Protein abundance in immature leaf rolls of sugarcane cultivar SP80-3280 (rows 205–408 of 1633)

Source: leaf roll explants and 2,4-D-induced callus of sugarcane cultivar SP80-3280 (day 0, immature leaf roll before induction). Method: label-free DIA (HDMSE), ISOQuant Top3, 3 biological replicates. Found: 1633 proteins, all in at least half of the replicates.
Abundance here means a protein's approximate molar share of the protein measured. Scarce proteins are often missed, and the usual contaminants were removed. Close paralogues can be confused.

205. Sspon.06G0023260-2C, putative aconitate hydratase, cytoplasmic  0.12%
206. Sspon.02G0027500-4D, Glycine-rich RNA-binding protein 3 mitochondrial  0.12%
207. Sspon.08G0016040-2B, enolase 1  0.12%
208. Sspon.08G0024130-1B, ruBisCO large subunit-binding protein subunit beta, chloroplastic  0.12%
209. Sspon.05G0009630-1A, MLP-like protein 423  0.12%
210. Sspon.03G0010210-3C, malate dehydrogenase, mitochondrial  0.12%
211. Sspon.03G0008800-3C, ATP synthase subunit beta, mitochondrial-like  0.12%
212. Sspon.02G0002180-1A, NADH dehydrogenase [ubiquinone] flavoprotein 1, mitochondrial  0.12%
213. Sspon.04G0006710-1A, aquaporin PIP1-2  0.12%
214. Sspon.01G0025010-1P, glycine-rich RNA-binding protein 2  0.12%
215. Sspon.03G0009670-1P, Aspartic proteinase A1  0.12%
216. Sspon.07G0010050-3C, ERBB-3 BINDING PROTEIN 1  0.12%
217. Sspon.07G0006500-1A, 40s ribosomal protein s15a-1  0.12%
218. Sspon.03G0018250-4D, ricin B-like lectin R40G3  0.12%
219. Sspon.02G0036200-1B, chlorophyll a-b binding protein 1, chloroplastic  0.12%
220. Sspon.05G0012970-1P, 2,3-dimethylmalate lyase-like  0.12%
221. Sspon.07G0001510-1A, 60S acidic ribosomal protein P2A  0.12%
222. Sspon.04G0014930-4D, elongation factor 1-gamma 2  0.12%
223. Sspon.04G0012140-2B, dehydrin COR410  0.12%
224. Sspon.04G0016800-1P, probable receptor-like protein kinase At1g80640  0.12%
225. Sspon.03G0007870-1A, WD-40 repeat-containing protein MSI4  0.12%
226. Sspon.02G0011980-1A, Heat shock protein Hsp90  0.12%
227. Sspon.08G0013240-3C, 60S ribosomal protein L9  0.11%
228. Sspon.01G0012000-1A, probable nucleoredoxin 1-1  0.11%
229. Sspon.07G0027970-1B, Ubiquitin-activating enzyme E1 2  0.11%
230. Sspon.03G0004860-1A, ras-related protein RIC1  0.11%
231. Sspon.01G0049540-1B, eukaryotic translation initiation factor 5A-2  0.11%
232. Sspon.01G0001680-1A, ADP,ATP carrier protein 1, mitochondrial-like  0.11%
233. Sspon.07G0015750-2C, subtilisin-chymotrypsin inhibitor-2B  0.11%
234. Sspon.01G0031280-1A, actin-depolymerizing factor 3  0.11%
235. Sspon.08G0015870-1A, Proteasome subunit beta type-6  0.11%
236. Sspon.03G0028260-1P, glycine-rich RNA-binding protein 2, mitochondrial  0.11%
237. Sspon.03G0029970-1P, vegetative incompatibility protein HET-E-1-like  0.11%
238. Sspon.03G0013850-3C, protein usf  0.11%
239. Sspon.07G0018380-1A, stress-response A/B barrel domain-containing protein At5g22580-like  0.11%
240. Sspon.01G0016990-1A, 40S ribosomal protein S7  0.11%
241. Sspon.04G0029110-1B, proteasome subunit alpha type-1  0.11%
242. Sspon.01G0037570-1B, methyl-CpG-binding domain-containing protein 11  0.11%
243. Sspon.06G0010370-4P, adenylate kinase 4  0.11%
244. Sspon.02G0002320-1A, Proteasome subunit alpha type-3  0.11%
245. Sspon.02G0008540-2B, Chitin elicitor-binding protein  0.11%
246. Sspon.04G0000890-1A, 60S ribosomal protein L23  0.11%
247. Sspon.07G0012270-4D, Fasciclin-like arabinogalactan protein 2  0.11%
248. Sspon.06G0004210-1P, 60S ribosomal protein L10a  0.11%
249. Sspon.01G0032830-2B, glutathione S-transferase GSTF2  0.11%
250. Sspon.03G0024450-2B, Aspartate--tRNA ligase 2 cytoplasmic  0.11%
251. Sspon.08G0013970-1A, caffeoyl-CoA 3-O-methyltransferase 1  0.11%
252. Sspon.06G0001460-1A  0.11%
253. Sspon.07G0031390-2D, PLASMODESMATA CALLOSE-BINDING PROTEIN 2  0.11%
254. Sspon.01G0025100-1A, deoxyuridine 5'-triphosphate nucleotidohydrolase  0.11%
255. Sspon.07G0015180-1A, Glutathione S-transferase DHAR2  0.11%
256. Sspon.04G0009800-1A, NAP1-related protein 2  0.11%
257. Sspon.02G0045790-3D, glycine-rich RNA binding protein  0.11%
258. Sspon.03G0030500-1B, NAD(P)H dehydrogenase (quinone) FQR1  0.11%
259. Sspon.08G0017120-1A, acyl-CoA-binding protein  0.11%
260. Sspon.03G0009900-2B, V-type proton ATPase subunit E-like  0.11%
261. Sspon.07G0013790-1A, aspartic proteinase  0.11%
262. Sspon.03G0029220-1B, VAMP-like protein YKT61  0.1%
263. Sspon.03G0004290-1P, phosphoglycerate kinase, chloroplastic  0.1%
264. Sspon.07G0017580-2B, V-type proton ATPase subunit C  0.1%
265. Sspon.05G0019670-1A, pyruvate kinase 1, cytosolic  0.1%
266. Sspon.01G0039070-2C, protein IN2-1 homolog B isoform X2  0.1%
267. Sspon.02G0032750-2C, GTP-binding protein SAR1A-like  0.1%
268. Sspon.03G0010040-1P, isocitrate dehydrogenase  0.1%
269. Sspon.05G0012350-1A, 2-pyrone-4,6-dicarboxylate hydrolase-like  0.1%
270. Sspon.04G0035120-1D, probable voltage-gated potassium channel subunit beta  0.1%
271. Sspon.03G0015040-1A, S-adenosylmethionine synthase 1  0.1%
272. Sspon.05G0010680-1A, 26S proteasome non-ATPase regulatory subunit 11 homolog  0.1%
273. Sspon.04G0013260-1A, plasma membrane-associated cation-binding protein 1  0.1%
274. Sspon.01G0037280-2C, V-type proton ATPase subunit a3  0.1%
275. Sspon.02G0020180-1A, 60S ribosomal protein L8  0.1%
276. Sspon.01G0030800-1A, predicted protein  0.1%
277. Sspon.06G0020080-1B, Nuclear transport factor 2  0.1%
278. Sspon.07G0025940-1B, Fasciclin-like arabinogalactan protein 11  0.1%
279. Sspon.03G0017970-1A, 40S ribosomal protein S5  0.1%
280. Sspon.06G0024440-1B, probable calcium-binding protein CML7  0.1%
281. Sspon.01G0032270-3D, 40S ribosomal protein S4  0.1%
282. Sspon.01G0051580-1C, 17.9 kDa class I heat shock protein-like  0.1%
283. Sspon.05G0009180-1A, 60S ribosomal protein L6-like  0.1%
284. Sspon.04G0003150-1A, PLAT domain-containing protein 3-like  0.1%
285. Sspon.08G0000430-2B, delta(24)-sterol reductase-like  0.1%
286. Sspon.01G0048510-1B, Histone h1  0.099%
287. Sspon.04G0023800-1B, probable phospholipid hydroperoxide glutathione peroxidase  0.099%
288. Sspon.06G0032050-1C, T-complex protein 1 subunit theta  0.099%
289. Sspon.01G0051970-1C, heat shock cognate 70 kDa protein 2  0.099%
290. Sspon.04G0003870-4D, formin-like protein 16  0.098%
291. Sspon.03G0006890-1P, ATP-dependent 6-phosphofructokinase 6-like  0.098%
292. Sspon.01G0013800-1P, glutathione transferase14  0.098%
293. Sspon.08G0016200-1A, 40S ribosomal protein S20  0.098%
294. Sspon.02G0048980-2D, proteasome subunit beta type-4  0.098%
295. Sspon.03G0020430-4D, triosephosphate isomerase, cytosolic  0.097%
296. Sspon.06G0003910-1P, proteasome subunit alpha type-7-B  0.097%
297. Sspon.05G0018140-1A, Dirigent protein 21  0.097%
298. Sspon.01G0031250-2B, chalcone--flavonone isomerase  0.097%
299. Sspon.02G0004530-4D, succinate--CoA ligase  0.096%
300. Sspon.08G0030590-1D, aspartyl protease family protein At5g10770  0.095%
301. Sspon.04G0008180-1P, succinate--CoA ligase  0.095%
302. Sspon.03G0001320-1A, 60S ribosomal protein L5-1  0.095%
303. Sspon.07G0029200-2C, fatty acid amide hydrolase  0.095%
304. Sspon.02G0021670-4D, ricin-like  0.095%
305. Sspon.02G0039620-1P, Polyadenylate-binding protein 2  0.095%
306. Sspon.05G0014650-1A, bifunctional L-3-cyanoalanine synthase/cysteine synthase 2, mitochondrial  0.094%
307. Sspon.04G0017180-2P, V-type proton ATPase catalytic subunit A  0.094%
308. Sspon.03G0024960-1A, Plasma membrane-associated cation-binding protein 1  0.094%
309. Sspon.02G0031930-1A, cysteine synthase  0.094%
310. Sspon.02G0001640-2C, elongation factor 1-beta  0.094%
311. Sspon.07G0003170-1A, 60S ribosomal protein L28-1-like  0.093%
312. Sspon.05G0015540-1A, 60S ribosomal protein L4-1-like  0.093%
313. Sspon.07G0006270-3C, heat shock 70 kDa protein  0.092%
314. Sspon.05G0002120-1A, probable inactive UDP-arabinopyranose mutase 2 isoform X2  0.092%
315. Sspon.05G0014650-1P, bifunctional L-3-cyanoalanine synthase/cysteine synthase 2, mitochondrial  0.092%
316. Sspon.04G0003110-1A, annexin p35  0.092%
317. Sspon.08G0013780-1A, proteasome subunit alpha type-4-2  0.091%
318. Sspon.02G0004590-1A, tubulin alpha-1 chain  0.091%
319. Sspon.02G0006030-3C, probable histone H2A.2  0.091%
320. Sspon.04G0005100-1A, heat shock 70 kDa protein 17  0.091%
321. Sspon.06G0000920-1A, tricin synthase 1  0.091%
322. Sspon.08G0016040-1A, enolase 1  0.091%
323. Sspon.08G0022540-3D, sucrose synthase 1  0.091%
324. Sspon.01G0008860-2B, ricin B-like lectin R40G2  0.09%
325. Sspon.01G0052330-1P, pyruvate decarboxylase 2  0.09%
326. Sspon.02G0020240-4D, spermidine synthase 1  0.089%
327. Sspon.01G0006050-1A, UDP-glucose 6-dehydrogenase 4  0.089%
328. Sspon.05G0030670-1P, macrophage migration inhibitory factor homolog isoform X1  0.089%
329. Sspon.01G0022700-1A, 60S ribosomal protein L10-3  0.089%
330. Sspon.01G0025920-4D, beta-glucosidase 7  0.089%
331. Sspon.01G0004730-3D, aspartyl protease 25  0.089%
332. Sspon.06G0004560-1A, BAHD acyltransferase DCR  0.089%
333. Sspon.08G0018850-2C, tubulin beta-1 chain  0.089%
334. Sspon.01G0031230-1A, ras-related protein RABE1c  0.088%
335. Sspon.05G0009630-2B, MLP-like protein 423  0.088%
336. Sspon.02G0004110-2B, eukaryotic translation initiation factor 5A  0.088%
337. Sspon.02G0007110-1A, ATP synthase subunit delta', mitochondrial  0.087%
338. Sspon.05G0018690-1A, Abscisic stress ripening protein  0.087%
339. Sspon.03G0040220-1C, protein RETICULATA-RELATED 3, chloroplastic-like  0.087%
340. Sspon.01G0007600-1A, beta-glucosidase BoGH3B-like  0.087%
341. Sspon.03G0003720-2B, tRNA-aminoacylation cofactor ARC1  0.087%
342. Sspon.05G0018980-3C, AB hydrolase superfamily protein YfhM-like  0.086%
343. Sspon.07G0000790-2C, Pseudouridine synthase family protein  0.086%
344. Sspon.01G0052460-1C, 40S ribosomal protein S7  0.086%
345. Sspon.08G0011480-4D, blue copper protein  0.086%
346. Sspon.08G0016220-1A, transketolase, chloroplastic  0.086%
347. Sspon.07G0004670-2B, NAD(P)H dehydrogenase (quinone) FQR1-like  0.085%
348. Sspon.07G0003200-2B, Nucleosome assembly protein 1  0.085%
349. Sspon.02G0008520-1A, 60S ribosomal protein L14-1  0.085%
350. Sspon.05G0012190-2C, calnexin homolog  0.085%
351. Sspon.03G0033880-1B, asparagine--tRNA ligase, cytoplasmic 1  0.084%
352. Sspon.02G0058670-1D, succinate dehydrogenase [ubiquinone] flavoprotein subunit, mitochondrial  0.084%
353. Sspon.01G0037080-1B, 26S proteasome non-ATPase regulatory subunit 4  0.084%
354. Sspon.08G0010390-2C, Ubiquitin receptor RAD23c  0.084%
355. Sspon.04G0024940-2C, 60S ribosomal protein L6  0.084%
356. Sspon.02G0030070-1A, Adenine phosphoribosyltransferase 1  0.083%
357. Sspon.03G0014720-3P, protein disulfide isomerase-like 2-1  0.083%
358. Sspon.05G0030370-1B, 40S ribosomal protein S16  0.083%
359. Sspon.01G0053990-1C, 26S proteasome non-ATPase regulatory subunit 13 homolog B-like  0.083%
360. Sspon.03G0021100-2C, Serine carboxypeptidase-like 27  0.083%
361. Sspon.04G0002660-3C, Mitochondrial phosphate carrier protein 3, mitochondrial  0.083%
362. Sspon.03G0022100-1A, aromatic aminotransferase ISS1  0.082%
363. Sspon.07G0006510-4D, Aldo-keto reductase family 4 member C9  0.082%
364. Sspon.02G0041180-2C, V-type proton ATPase subunit G1-like  0.082%
365. Sspon.04G0018460-2C, 26S proteasome non-ATPase regulatory subunit 2 homolog A  0.081%
366. Sspon.05G0002580-1A, 40S ribosomal protein S11  0.081%
367. Sspon.03G0011340-3C, UBP1-associated protein 2C  0.08%
368. Sspon.05G0018670-1A, 60S ribosomal protein L3  0.08%
369. Sspon.05G0022470-1B, beta-D-xylosidase 4  0.08%
370. Sspon.07G0027630-2D, cytochrome b5  0.08%
371. Sspon.07G0006270-2B, probable mediator of RNA polymerase II transcription subunit 37c  0.079%
372. Sspon.02G0040450-2D, prohibitin-2, mitochondrial-like  0.079%
373. Sspon.06G0002460-1A, 70 kDa peptidyl-prolyl isomerase  0.079%
374. Sspon.06G0021350-1B, glutamate decarboxylase-like isoform X1  0.079%
375. Sspon.07G0029590-2C, ubiquitin-fold modifier 1  0.079%
376. Sspon.05G0003730-2C, 60S ribosomal protein L23a  0.079%
377. Sspon.01G0020890-1A, membrane steroid-binding protein 1-like  0.079%
378. Sspon.06G0000330-3C, 14-3-3-like protein GF14-A  0.079%
379. Sspon.01G0025470-2B, stromal 70 kDa heat shock-related protein, chloroplastic  0.079%
380. Sspon.04G0017180-4D, V-type proton ATPase catalytic subunit A  0.078%
381. Sspon.01G0001060-2B, T-complex protein 1 subunit delta  0.078%
382. Sspon.01G0014960-1A, eukaryotic translation initiation factor 3 subunit B-like  0.078%
383. Sspon.05G0002290-1A, oryzain alpha chain  0.077%
384. Sspon.08G0011360-2B, annexin D7  0.077%
385. Sspon.08G0021760-2C, pyrophosphate--fructose 6-phosphate 1-phosphotransferase subunit beta-like  0.077%
386. Sspon.04G0001300-1A, 26S proteasome regulatory subunit 6A homolog  0.077%
387. Sspon.04G0014380-2C, phosphoenolpyruvate carboxylase  0.076%
388. Sspon.01G0014350-1P, probable histone H2AXb  0.076%
389. Sspon.03G0007440-1A, 40S ribosomal protein S24-1-like  0.076%
390. Sspon.07G0037760-2P, argininosuccinate synthase, chloroplastic  0.076%
391. Sspon.08G0024530-1B, OB-fold nucleic acid binding domain containing protein  0.075%
392. Sspon.05G0015490-2D, Aconitate hydratase 3 mitochondrial  0.075%
393. Sspon.05G0012390-1A, glycine--tRNA ligase, mitochondrial 1-like  0.075%
394. Sspon.07G0011510-1A, Heat shock protein 4  0.075%
395. Sspon.03G0022790-2B, mitochondrial-processing peptidase subunit alpha-like  0.075%
396. Sspon.07G0012490-3D, dihydrolipoyl dehydrogenase 1, chloroplastic  0.074%
397. Sspon.06G0032650-2D, 40S ribosomal protein S5  0.074%
398. Sspon.02G0000790-1T, Zinc finger BED domain-containing protein RICESLEEPER 2-like  0.074%
399. Sspon.04G0008080-1P, adenosine kinase 2  0.073%
400. Sspon.01G0033710-1A, ruBisCO large subunit-binding protein subunit alpha  0.073%
401. Sspon.01G0034580-2D, 60S ribosomal protein L5-1  0.073%
402. Sspon.03G0016970-2B, peroxiredoxin-2F, mitochondrial  0.073%
403. Sspon.01G0006450-1A, Small nuclear ribonucleoprotein SmD3b-like  0.073%
404. Sspon.01G0020440-1A, Eukaryotic translation initiation factor 2 subunit alpha  0.073%
405. Sspon.02G0023790-2B, 60S ribosomal protein L15  0.073%
406. Sspon.01G0008860-1A, ricin B-like lectin R40C1  0.072%
407. Sspon.03G0014490-1A, glyoxysomal fatty acid beta-oxidation multifunctional protein MFP-a  0.072%
408. Sspon.05G0000820-1A, pyruvate kinase, cytosolic isozyme  0.072%